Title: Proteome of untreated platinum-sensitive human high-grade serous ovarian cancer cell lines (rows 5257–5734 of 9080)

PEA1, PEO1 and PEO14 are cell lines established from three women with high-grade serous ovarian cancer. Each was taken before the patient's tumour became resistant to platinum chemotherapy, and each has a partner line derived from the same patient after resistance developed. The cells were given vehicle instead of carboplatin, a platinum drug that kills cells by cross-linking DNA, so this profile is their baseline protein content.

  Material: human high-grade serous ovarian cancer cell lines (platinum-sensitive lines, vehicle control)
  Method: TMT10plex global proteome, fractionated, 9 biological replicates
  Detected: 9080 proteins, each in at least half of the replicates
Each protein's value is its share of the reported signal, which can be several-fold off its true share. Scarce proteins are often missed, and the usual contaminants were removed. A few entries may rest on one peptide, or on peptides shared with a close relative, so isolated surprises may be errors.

  CTHRC1 [Q96CG8]; 38 ppm
  TYW5 [A2RUC4]; 38 ppm
  GON4L [Q3T8J9]; 38 ppm
  TMEM126B [Q8IUX1]; 38 ppm
  TCF12 [Q99081]; 38 ppm
  FOXP4 [Q8IVH2]; 38 ppm
  CTSV [O60911]; 38 ppm
  APTX [Q7Z2E3]; 38 ppm
  MRPL54 [Q6P161]; 38 ppm
  STARD7 [Q9NQZ5]; 38 ppm
  TCP11L1 [Q9NUJ3]; 38 ppm
  RBM45 [Q8IUH3]; 38 ppm
  PTGS1 [P23219]; 38 ppm
  CRAT [P43155]; 38 ppm
  PACSIN1 [Q9BY11]; 38 ppm
  ZBTB21 [Q9ULJ3]; 38 ppm
  RND3 [P61587]; 38 ppm
  MPP1 [Q00013]; 38 ppm
  UBE2J1 [Q9Y385]; 38 ppm
  XYLT2 [Q9H1B5]; 38 ppm
  RHBDF2 [Q6PJF5]; 38 ppm
  DDX11 [Q96FC9]; 38 ppm
  RPUSD4 [Q96CM3]; 38 ppm
  ADAM15 [Q13444]; 38 ppm
  TTC9C [Q8N5M4]; 38 ppm
  ATG14 [Q6ZNE5]; 38 ppm
  FADS3 [Q9Y5Q0]; 38 ppm
  OTULINL [Q9NUU6]; 38 ppm
  JMY [Q8N9B5]; 38 ppm
  CEBPB [P17676]; 38 ppm
  COA3 [Q9Y2R0]; 38 ppm
  ATP6AP1 [Q15904]; 38 ppm
  AMFR [Q9UKV5]; 38 ppm
  DENND4A [Q7Z401]; 38 ppm
  BRWD1 [Q9NSI6]; 38 ppm
  FXN [Q16595]; 38 ppm
  NUDT12 [Q9BQG2]; 38 ppm
  TOMM6 [Q96B49]; 38 ppm
  PITPNC1 [Q9UKF7]; 38 ppm
  CEP78 [Q5JTW2]; 38 ppm
  ESCO2 [Q56NI9]; 38 ppm
  ELMO1 [Q92556]; 38 ppm
  ERCC1 [P07992]; 38 ppm
  DUSP11 [O75319]; 38 ppm
  SCAP [Q12770]; 38 ppm
  FCHSD1 [Q86WN1]; 38 ppm
  MTSS2 [Q765P7]; 38 ppm
  GTF2A2 [P52657]; 38 ppm
  COMMD1 [Q8N668]; 38 ppm
  DPP7 [Q9UHL4]; 37 ppm
  WDCP [Q9H6R7]; 37 ppm
  TDRP [Q86YL5]; 37 ppm
  LAMTOR3 [Q9UHA4]; 37 ppm
  PNPLA8 [Q9NP80]; 37 ppm
  ARK2N [Q96B23]; 37 ppm
  ZNF384 [Q8TF68]; 37 ppm
  SLC25A15 [Q9Y619]; 37 ppm
  GPATCH11 [Q8N954]; 37 ppm
  SPIRE1 [Q08AE8]; 37 ppm
  POMGNT1 [Q8WZA1]; 37 ppm
  PANK2 [Q9BZ23]; 37 ppm
  IP6K1 [Q92551]; 37 ppm
  LYPLAL1 [Q5VWZ2]; 37 ppm
  GPAT4 [Q86UL3]; 37 ppm
  PLXND1 [Q9Y4D7]; 37 ppm
  RSBN1 [Q5VWQ0]; 37 ppm
  CENPQ [Q7L2Z9]; 37 ppm
  CDC7 [O00311]; 37 ppm
  GPCPD1 [Q9NPB8]; 37 ppm
  RAB27A [P51159]; 37 ppm
  LPIN3 [Q9BQK8]; 37 ppm
  TIMM29 [Q9BSF4]; 37 ppm
  STEEP1 [Q9H5V9]; 37 ppm
  REST [Q13127]; 37 ppm
  PTP4A1 [Q93096]; 37 ppm
  SUCO [Q9UBS9]; 37 ppm
  PNPLA2 [Q96AD5]; 37 ppm
  TRIM37 [O94972]; 37 ppm
  POLR3F [Q9H1D9]; 37 ppm
  IFT27 [Q9BW83]; 37 ppm
  UQCC2 [Q9BRT2]; 37 ppm
  C3orf38 [Q5JPI3]; 37 ppm
  PARP10 [Q53GL7]; 37 ppm
  FMNL3 [Q8IVF7]; 37 ppm
  FABP3 [P05413]; 37 ppm
  Putative histone PARylation factor 1-like (A8MVJ9); 37 ppm
  MPP7 [Q5T2T1]; 37 ppm
  RNF181 [Q9P0P0]; 37 ppm
  GALNT4 [Q8N4A0]; 37 ppm
  GPSM1 [Q86YR5]; 37 ppm
  ZBTB10 [Q96DT7]; 37 ppm
  NR2C1 [P13056]; 37 ppm
  SNAPIN [O95295]; 37 ppm
  CYB5B [O43169]; 37 ppm
  CGNL1 [Q0VF96]; 37 ppm
  TFB1M [Q8WVM0]; 37 ppm
  ISCA1 [Q9BUE6]; 37 ppm
  TTC39B [Q5VTQ0]; 37 ppm
  CENPH [Q9H3R5]; 37 ppm
  KIAA1191 [Q96A73]; 37 ppm
  FBXL12 [Q9NXK8]; 37 ppm
  ARMC9 [Q7Z3E5]; 37 ppm
  MFGE8 [Q08431]; 36 ppm
  CLN5 [O75503]; 36 ppm
  CEP135 [Q66GS9]; 36 ppm
  ARPIN [Q7Z6K5]; 36 ppm
  OAS2 [P29728]; 36 ppm
  TRIM65 [Q6PJ69]; 36 ppm
  DCAF16 [Q9NXF7]; 36 ppm
  DYSF [O75923]; 36 ppm
  NAPB [Q9H115]; 36 ppm
  RPS6KC1 [Q96S38]; 36 ppm
  SNAPC4 [Q5SXM2]; 36 ppm
  CRIM1 [Q9NZV1]; 36 ppm
  HABP4 [Q5JVS0]; 36 ppm
  PEX5 [P50542]; 36 ppm
  RAD51 [Q06609]; 36 ppm
  DMAC2 [Q9NW81]; 36 ppm
  WBP4 [O75554]; 36 ppm
  MAZ [P56270]; 36 ppm
  MGST1 [P10620]; 36 ppm
  RPS28 [P62857]; 36 ppm
  MAGI3 [Q5TCQ9]; 36 ppm
  ACAD8 [Q9UKU7]; 36 ppm
  WWP2 [O00308]; 36 ppm
  MTO1 [Q9Y2Z2]; 36 ppm
  MANBA [O00462]; 36 ppm
  CCDC25 [Q86WR0]; 36 ppm
  TRIM3 [O75382]; 36 ppm
  LAMTOR5 [O43504]; 36 ppm
  AIF1L [Q9BQI0]; 36 ppm
  TXNL4B [Q9NX01]; 36 ppm
  MCM8 [Q9UJA3]; 36 ppm
  NDE1 [Q9NXR1]; 36 ppm
  TBC1D22A [Q8WUA7]; 36 ppm
  TPBG [Q13641]; 36 ppm
  RIOK3 [O14730]; 36 ppm
  TEP1 [Q99973]; 36 ppm
  TJAP1 [Q5JTD0]; 36 ppm
  ASF1A [Q9Y294]; 36 ppm
  ARIH2 [O95376]; 36 ppm
  GNPTAB [Q3T906]; 36 ppm
  CNOT8 [Q9UFF9]; 36 ppm
  C8orf33 [Q9H7E9]; 36 ppm
  NYNRIN [Q9P2P1]; 36 ppm
  SYVN1 [Q86TM6]; 36 ppm
  HSF1 [Q00613]; 36 ppm
  CSPP1 [Q1MSJ5]; 36 ppm
  GSTM2 [P28161]; 36 ppm
  MLF2 [Q15773]; 36 ppm
  SEPHS2 [Q99611]; 36 ppm
  FZD6 [O60353]; 36 ppm
  NT5C3B [Q969T7]; 36 ppm
  C19orf47 [Q8N9M1]; 36 ppm
  STX16 [O14662]; 36 ppm
  IRAK4 [Q9NWZ3]; 36 ppm
  TBPL1 [P62380]; 36 ppm
  MDP1 [Q86V88]; 36 ppm
  ASH1L [Q9NR48]; 36 ppm
  CCDC102A [Q96A19]; 36 ppm
  NSUN6 [Q8TEA1]; 35 ppm
  FDX1 [P10109]; 35 ppm
  ACOT13 [Q9NPJ3]; 35 ppm
  FAM32A [Q9Y421]; 35 ppm
  ZNF639 [Q9UID6]; 35 ppm
  TINF2 [Q9BSI4]; 35 ppm
  SELENOT [P62341]; 35 ppm
  DDX60L [Q5H9U9]; 35 ppm
  ATL1 [Q8WXF7]; 35 ppm
  CD109 [Q6YHK3]; 35 ppm
  FBH1 [Q8NFZ0]; 35 ppm
  RAB4A [P20338]; 35 ppm
  ATP8B1 [O43520]; 35 ppm
  FAM120B [Q96EK7]; 35 ppm
  IL1RAP [Q9NPH3]; 35 ppm
  CREB1 [P16220]; 35 ppm
  DNAJB14 [Q8TBM8]; 35 ppm
  TAF5L [O75529]; 35 ppm
  POLR2M [P0CAP2]; 35 ppm
  TNRC6A [Q8NDV7]; 35 ppm
  BNIP2 [Q12982]; 35 ppm
  FBXO21 [O94952]; 35 ppm
  DLC1 [Q96QB1]; 35 ppm
  ATP5F1E [P56381]; 35 ppm
  BBX [Q8WY36]; 35 ppm
  CYBA [P13498]; 35 ppm
  TANK [Q92844]; 35 ppm
  CRLF3 [Q8IUI8]; 35 ppm
  ORC6 [Q9Y5N6]; 35 ppm
  GCAT [O75600]; 35 ppm
  PRKCQ [Q04759]; 35 ppm
  SORBS2 [O94875]; 35 ppm
  TAF9B [Q9HBM6]; 35 ppm
  MED20 [Q9H944]; 35 ppm
  HELB [Q8NG08]; 35 ppm
  ARL6IP1 [Q15041]; 35 ppm
  DNAJB2 [P25686]; 35 ppm
  CHST14 [Q8NCH0]; 35 ppm
  PAN2 [Q504Q3]; 35 ppm
  MRPL35 [Q9NZE8]; 35 ppm
  SMTN [P53814]; 35 ppm
  ITPR1 [Q14643]; 35 ppm
  HSCB [Q8IWL3]; 35 ppm
  GLT8D1 [Q68CQ7]; 35 ppm
  B4GAT1 [O43505]; 35 ppm
  UBAC1 [Q9BSL1]; 35 ppm
  PRELID3B [Q9Y3B1]; 35 ppm
  RANBP10 [Q6VN20]; 35 ppm
  MED13L [Q71F56]; 35 ppm
  SRSF8 [Q9BRL6]; 35 ppm
  MMGT1 [Q8N4V1]; 35 ppm
  PHACTR4 [Q8IZ21]; 35 ppm
  TMEM87B [Q96K49]; 35 ppm
  MBD1 [Q9UIS9]; 35 ppm
  CHKA [P35790]; 35 ppm
  MUL1 [Q969V5]; 35 ppm
  MID1IP1 [Q9NPA3]; 35 ppm
  TSR2 [Q969E8]; 35 ppm
  HMG20A [Q9NP66]; 35 ppm
  USP40 [Q9NVE5]; 35 ppm
  GPN1 [Q9HCN4]; 35 ppm
  RPL37 [P61927]; 35 ppm
  TRAFD1 [O14545]; 35 ppm
  TNC [P24821]; 35 ppm
  PLEKHM2 [Q8IWE5]; 35 ppm
  GALT [P07902]; 34 ppm
  WDR13 [Q9H1Z4]; 34 ppm
  GNB1L [Q9BYB4]; 34 ppm
  SIPA1L2 [Q9P2F8]; 34 ppm
  ZNF512 [Q96ME7]; 34 ppm
  ZCCHC3 [Q9NUD5]; 34 ppm
  METTL26 [Q96S19]; 34 ppm
  MPC2 [O95563]; 34 ppm
  AMDHD2 [Q9Y303]; 34 ppm
  PANK3 [Q9H999]; 34 ppm
  PIK3C2B [O00750]; 34 ppm
  NDUFS7 [O75251]; 34 ppm
  TMEM11 [P17152]; 34 ppm
  L3MBTL2 [Q969R5]; 34 ppm
  RAB38 [P57729]; 34 ppm
  NUP58 [Q9BVL2]; 34 ppm
  MEAF6 [Q9HAF1]; 34 ppm
  GABPB1 [Q06547]; 34 ppm
  MLLT4 [J3KN01]; 34 ppm
  BET1 [O15155]; 34 ppm
  NCAM1 [P13591]; 34 ppm
  ODC1 [P11926]; 34 ppm
  SAA1 [P0DJI8]; 34 ppm
  METTL15 [A6NJ78]; 34 ppm
  NCALD [P61601]; 34 ppm
  MLKL [Q8NB16]; 34 ppm
  RBKS [Q9H477]; 34 ppm
  TRMT12 [Q53H54]; 34 ppm
  ENY2 [Q9NPA8]; 34 ppm
  L3MBTL3 [Q96JM7]; 34 ppm
  UBN1 [Q9NPG3]; 34 ppm
  WDR20 [Q8TBZ3]; 34 ppm
  GAB1 [Q13480]; 34 ppm
  NUDT16 [Q96DE0]; 34 ppm
  SLC7A1 [P30825]; 34 ppm
  HDHD2 [Q9H0R4]; 34 ppm
  STX10 [O60499]; 34 ppm
  SLC25A4 [P12235]; 34 ppm
  ASF1B [Q9NVP2]; 34 ppm
  RWDD4 [Q6NW29]; 34 ppm
  WASHC3 [Q9Y3C0]; 34 ppm
  MEIS1 [O00470]; 34 ppm
  TTC12 [Q9H892]; 34 ppm
  ZBTB7B [O15156]; 34 ppm
  CASP10 [Q92851]; 34 ppm
  SMPD2 [O60906]; 34 ppm
  FAS [P25445]; 34 ppm
  MT1E [P04732]; 34 ppm
  GATAD1 [Q8WUU5]; 34 ppm
  GSDMA [Q96QA5]; 34 ppm
  TAF6L [Q9Y6J9]; 34 ppm
  TUSC3 [Q13454]; 34 ppm
  PLAUR [Q03405]; 34 ppm
  TRAPPC2L [Q9UL33]; 34 ppm
  ABCD1 [P33897]; 34 ppm
  GPBP1L1 [Q9HC44]; 34 ppm
  GXYLT1 [Q4G148]; 33 ppm
  LRRC45 [Q96CN5]; 33 ppm
  TINAGL1 [Q9GZM7]; 33 ppm
  NDUFS4 [O43181]; 33 ppm
  RSRC2 [Q7L4I2]; 33 ppm
  PGS1 [Q32NB8]; 33 ppm
  VAMP8 [Q9BV40]; 33 ppm
  VEZF1 [Q14119]; 33 ppm
  MLST8 [Q9BVC4]; 33 ppm
  FADD [Q13158]; 33 ppm
  PRXL2B [Q8TBF2]; 33 ppm
  NSUN4 [Q96CB9]; 33 ppm
  TIMM8B [Q9Y5J9]; 33 ppm
  MCL1 [Q07820]; 33 ppm
  HAUS8 [Q9BT25]; 33 ppm
  PARD6G [Q9BYG4]; 33 ppm
  MAP3K11 [Q16584]; 33 ppm
  STYX [Q8WUJ0]; 33 ppm
  ALS2 [Q96Q42]; 33 ppm
  FANCL [Q9NW38]; 33 ppm
  DTNA [Q9Y4J8]; 33 ppm
  NEK1 [Q96PY6]; 33 ppm
  UBASH3B [Q8TF42]; 33 ppm
  CENPB [P07199]; 33 ppm
  DVL3 [Q92997]; 33 ppm
  TIMM13 [Q9Y5L4]; 33 ppm
  MTX3 [Q5HYI7]; 33 ppm
  NDUFA3 [O95167]; 33 ppm
  HDAC6 [Q9UBN7]; 33 ppm
  CDC34 [P49427]; 33 ppm
  TRPC4AP [Q8TEL6]; 33 ppm
  LIN7C [Q9NUP9]; 33 ppm
  OFD1 [O75665]; 33 ppm
  NUFIP1 [Q9UHK0]; 33 ppm
  CUEDC2 [Q9H467]; 33 ppm
  STBD1 [O95210]; 33 ppm
  ADNP2 [Q6IQ32]; 33 ppm
  LPGAT1 [Q92604]; 33 ppm
  RIC8B [Q9NVN3]; 33 ppm
  MED25 [Q71SY5]; 33 ppm
  PSMG3 [Q9BT73]; 33 ppm
  SLC30A7 [Q8NEW0]; 33 ppm
  SPCS3 [P61009]; 33 ppm
  TOM1 [O60784]; 33 ppm
  GHITM [Q9H3K2]; 33 ppm
  DPYSL4 [O14531]; 33 ppm
  ATRN [O75882]; 33 ppm
  ETFDH [Q16134]; 33 ppm
  PCYOX1L [Q8NBM8]; 33 ppm
  PTRHD1 [Q6GMV3]; 33 ppm
  RECQL4 [O94761]; 33 ppm
  PTDSS2 [Q9BVG9]; 33 ppm
  LZTFL1 [Q9NQ48]; 33 ppm
  ZHX1 [Q9UKY1]; 33 ppm
  SGTB [Q96EQ0]; 33 ppm
  SSR3 [Q9UNL2]; 33 ppm
  AP5Z1 [O43299]; 33 ppm
  SS18 [Q15532]; 33 ppm
  KDM2B [Q8NHM5]; 33 ppm
  CNIH4 [Q9P003]; 33 ppm
  ZMIZ1 [Q9ULJ6]; 33 ppm
  ITGA1 [P56199]; 33 ppm
  MINK1 [Q8N4C8]; 33 ppm
  PIGU [Q9H490]; 33 ppm
  CALB1 [P05937]; 33 ppm
  CAMLG [P49069]; 33 ppm
  ALG8 [Q9BVK2]; 33 ppm
  P3H4 [Q92791]; 33 ppm
  SLC38A1 [Q9H2H9]; 33 ppm
  RABGAP1L [Q5R372]; 33 ppm
  ABCC5 [O15440]; 33 ppm
  DENND1A [Q8TEH3]; 33 ppm
  MAD2L1BP [Q15013]; 33 ppm
  KCNAB2 [Q13303]; 33 ppm
  TBC1D9 [Q6ZT07]; 33 ppm
  TEX30 [Q5JUR7]; 33 ppm
  ZNF579 [Q8NAF0]; 33 ppm
  IFT80 [Q9P2H3]; 33 ppm
  KHNYN [O15037]; 33 ppm
  ARHGAP8 [P85298]; 33 ppm
  MALSU1 [Q96EH3]; 32 ppm
  NCOA7 [Q8NI08]; 32 ppm
  ANKRD13A [Q8IZ07]; 32 ppm
  UBE2J2 [Q8N2K1]; 32 ppm
  KGD4 [P82909]; 32 ppm
  NUDT4 [Q9NZJ9]; 32 ppm
  GEMIN6 [Q8WXD5]; 32 ppm
  MACROD1 [Q9BQ69]; 32 ppm
  LPCAT3 [Q6P1A2]; 32 ppm
  PVR [P15151]; 32 ppm
  CEP152 [O94986]; 32 ppm
  GATC [O43716]; 32 ppm
  AP4M1 [O00189]; 32 ppm
  SHPRH [Q149N8]; 32 ppm
  MRM1 [Q6IN84]; 32 ppm
  NAB2 [Q15742]; 32 ppm
  CAAP1 [Q9H8G2]; 32 ppm
  DCAF12L1 [Q5VU92]; 32 ppm
  GMEB2 [Q9UKD1]; 32 ppm
  FAM234A [Q9H0X4]; 32 ppm
  KANSL3 [Q9P2N6]; 32 ppm
  NCKAP5L [Q9HCH0]; 32 ppm
  ZNF460 [Q14592]; 32 ppm
  DYNLT1 [P63172]; 32 ppm
  THAP4 [Q8WY91]; 32 ppm
  INAVA [Q3KP66]; 32 ppm
  SHARPIN [Q9H0F6]; 32 ppm
  NFIX [Q14938]; 32 ppm
  TBP [P20226]; 32 ppm
  SMAD9 [O15198]; 32 ppm
  CCND3 [P30281]; 32 ppm
  SLC12A9 [Q9BXP2]; 32 ppm
  COX7C [P15954]; 32 ppm
  COX15 [Q7KZN9]; 32 ppm
  NHEJ1 [Q9H9Q4]; 32 ppm
  LYSMD1 [Q96S90]; 32 ppm
  ACOT8 [O14734]; 32 ppm
  MMS22L [Q6ZRQ5]; 32 ppm
  CHAC2 [Q8WUX2]; 32 ppm
  SAMD1 [Q6SPF0]; 32 ppm
  HDAC5 [Q9UQL6]; 32 ppm
  THBS3 [P49746]; 32 ppm
  GALC [P54803]; 32 ppm
  NUDT2 [P50583]; 32 ppm
  RPS6KB2 [Q9UBS0]; 32 ppm
  CKS2 [P33552]; 32 ppm
  PCBD2 [Q9H0N5]; 32 ppm
  DHRS1 [Q96LJ7]; 32 ppm
  TPST1 [O60507]; 32 ppm
  UBA7 [P41226]; 32 ppm
  MZT2A [Q6P582]; 32 ppm
  BTN2A1 [Q7KYR7]; 32 ppm
  PITHD1 [Q9GZP4]; 32 ppm
  TSEN15 [Q8WW01]; 32 ppm
  DDX19A [Q9NUU7]; 32 ppm
  PTPN3 [P26045]; 32 ppm
  TOR3A [Q9H497]; 32 ppm
  TAF9 [Q16594]; 32 ppm
  RANBP17 [Q9H2T7]; 32 ppm
  ERICH5 [Q6P6B1]; 32 ppm
  ST14 [Q9Y5Y6]; 32 ppm
  INPP5K [Q9BT40]; 32 ppm
  IFT52 [Q9Y366]; 32 ppm
  SLC1A4 [P43007]; 32 ppm
  MT-ND4 [P03905]; 32 ppm
  TJP3 [O95049]; 32 ppm
  LIPA [P38571]; 32 ppm
  TRO [Q12816]; 32 ppm
  ZFTRAF1 [P0DTL6]; 32 ppm
  RPAP2 [Q8IXW5]; 32 ppm
  BUD23 [O43709]; 32 ppm
  POLR2F [P61218]; 31 ppm
  ZDHHC6 [Q9H6R6]; 31 ppm
  GPAM [Q9HCL2]; 31 ppm
  ABCC3 [O15438]; 31 ppm
  TTC21B [Q7Z4L5]; 31 ppm
  WWTR1 [Q9GZV5]; 31 ppm
  PLCD1 [P51178]; 31 ppm
  SZRD1 [Q7Z422]; 31 ppm
  LRCH2 [Q5VUJ6]; 31 ppm
  METTL9 [Q9H1A3]; 31 ppm
  SLC25A32 [Q9H2D1]; 31 ppm
  FTSJ1 [Q9UET6]; 31 ppm
  NME6 [O75414]; 31 ppm
  ESRP2 [Q9H6T0]; 31 ppm
  MRPL57 [Q9BQC6]; 31 ppm
  NDUFB4 [O95168]; 31 ppm
  TMUB2 [Q71RG4]; 31 ppm
  UFM1 [P61960]; 31 ppm
  PTEN [P60484]; 31 ppm
  SPRY4 [Q9C004]; 31 ppm
  PTPRM [P28827]; 31 ppm
  GPC4 [O75487]; 31 ppm
  MKNK1 [Q9BUB5]; 31 ppm
  PIEZO1 [Q92508]; 31 ppm
  DOCK11 [Q5JSL3]; 31 ppm
  FHIP1B [Q8N612]; 31 ppm
  CDC42EP1 [Q00587]; 31 ppm
  AP1S1 [P61966]; 31 ppm
  HOMER1 [Q86YM7]; 31 ppm
  GALNS [P34059]; 31 ppm
  PHYHIPL [Q96FC7]; 31 ppm
  DENND2D [Q9H6A0]; 31 ppm
  PDSS2 [Q86YH6]; 31 ppm
  GCSH [P23434]; 31 ppm
  PRPF40B [Q6NWY9]; 31 ppm
  TIMM8A [O60220]; 31 ppm
  NUP42 [O15504]; 31 ppm
  GSTM4 [Q03013]; 31 ppm
  ATP9B [O43861]; 31 ppm
  MGRN1 [O60291]; 31 ppm
  STIM2 [Q9P246]; 31 ppm
  PHYKPL [Q8IUZ5]; 31 ppm
  NKAP [Q8N5F7]; 31 ppm
  CAMK1 [Q14012]; 31 ppm
  PRSS8 [Q16651]; 31 ppm
  F3 [P13726]; 31 ppm